C4B63_31g226 (Putative glutamine dependent carbamoyl-phosphate synthase), Trypanosoma cruzi

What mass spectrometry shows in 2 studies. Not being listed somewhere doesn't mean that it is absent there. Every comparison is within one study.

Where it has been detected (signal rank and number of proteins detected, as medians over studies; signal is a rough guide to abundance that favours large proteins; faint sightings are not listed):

  cultured cells — no. 230 of 3200 (1 study)
  cultured cells (Trypanosoma cruzi with Rattus norvegicus) — no. 700 of 3100 (1 study)

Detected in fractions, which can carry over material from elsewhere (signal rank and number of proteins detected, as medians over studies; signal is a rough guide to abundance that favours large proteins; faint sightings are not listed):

  cultured cells, soluble fraction — no. 240 of 2000 (1 study)

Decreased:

  Trypanosoma cruzi Sylvio X10 metacyclic trypomastigotes purified from culture vs Trypanosoma cruzi Sylvio X10 epimastigotes from axenic culture | metacyclic trypomastigotes vs epimastigotes | 1.7× (n=4)
  Trypanosoma cruzi Sylvio X10 amastigotes purified from infected H9-C2 cardiomyocyte cultures vs Trypanosoma cruzi Sylvio X10 epimastigotes from axenic culture | amastigotes vs epimastigotes | 2.6× (n=4)